Pulmonary surfactant-associated protein B (At3g51730), Arabidopsis thaliana [AT3G51730]

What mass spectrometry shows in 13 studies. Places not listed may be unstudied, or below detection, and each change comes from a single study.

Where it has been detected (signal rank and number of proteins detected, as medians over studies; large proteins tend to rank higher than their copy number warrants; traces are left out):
- root — rank 1600 of 7100 (4 studies, 1300 to 2400)
- leaf — rank 1500 of 3300 (2 studies, 1500 to 1600)
- leaf epidermis — rank 1600 of 3700 (1 study)
- seedling — rank 2000 of 5000 (4 studies, 1600 to 2300)
- shoot — rank 2300 of 6100 (2 studies, 1500 to 3200)
- leaf epidermis (Arabidopsis thaliana with Fusarium graminearum) — rank 2200 of 3600 (1 study)
- whole plant — rank 2900 of 4800 (2 studies, 2700 to 3200)

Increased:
- rosette leaves of 7-week-old Arabidopsis thaliana Col-0 plants grown in short days; gnat7 knockout vs wild type: 1.5-fold (n=4)
- Arabidopsis thaliana Col-0 plants; carbon starvation vs control with carbon: 1.5-fold (n=4)
- Arabidopsis thaliana plants; carbon starvation vs control with carbon, in atg7 knockout: 1.5-fold (n=4)
- Arabidopsis thaliana plants; carbon starvation vs control with carbon, in atg8 nine-gene mutant: 1.6-fold (n=4)

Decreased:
- Arabidopsis thaliana suspension cell cultures; phosphite vs phosphate-starved: 2.4-fold (n=4)
- Arabidopsis thaliana plants; nitrogen starvation vs control with nitrogen, in atg5 knockout: 3-fold (n=4)
- Arabidopsis thaliana plants; nitrogen starvation vs control with nitrogen, in atg8 nine-gene mutant: 1.6-fold (n=4)